Portal vein versus cardiac blood plasma metabolites in chow-fed male C57BL/6J mice (HILIC positive mode)

Portal vein blood carries nutrients and microbial products absorbed from the intestine to the liver. Cardiac puncture blood reflects the systemic circulation after the liver and other organs have processed them. Male C57BL/6J mice on standard chow were fasted briefly, then blood from both sites was taken from the same animals and polar metabolites were profiled by HILIC LC-MS in positive ion mode.

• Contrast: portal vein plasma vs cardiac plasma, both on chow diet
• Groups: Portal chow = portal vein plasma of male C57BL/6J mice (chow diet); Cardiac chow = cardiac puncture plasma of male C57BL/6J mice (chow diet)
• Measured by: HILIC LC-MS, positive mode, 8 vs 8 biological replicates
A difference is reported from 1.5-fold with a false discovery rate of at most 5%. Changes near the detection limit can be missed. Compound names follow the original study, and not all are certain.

Of 128 compounds tested, 7 were higher and 5 lower in “Portal chow” than in “Cardiac chow”.

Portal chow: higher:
Aspartic acid: 4-fold, 8/8 agree; Phosphocholine: 3.4-fold, 8/8 agree; Glutamic acid: 2.8-fold, 8/8 agree; N-Acetylarginine: 2.1-fold, 7/8 agree; Glycerophosphocholine: 2.1-fold, 7/8 agree; Sphinganine: 1.8-fold, 8/8 agree; N-Acetylphenylalanine: 1.5-fold, 8/8 agree.

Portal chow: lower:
Deoxyguanosine: 12-fold, 7/8 agree; Hypoxanthine: 4.5-fold, 8/8 agree; Arginine: 2.1-fold, 8/8 agree; Thiamine: 1.9-fold, 8/8 agree; Putrescine: 1.7-fold, 8/8 agree.

Aspartate and glutamate are higher in portal blood, in line with their intestinal absorption and metabolism. The purine metabolites deoxyguanosine and hypoxanthine are much higher in cardiac blood, which fits a systemic rather than gut origin for these purines.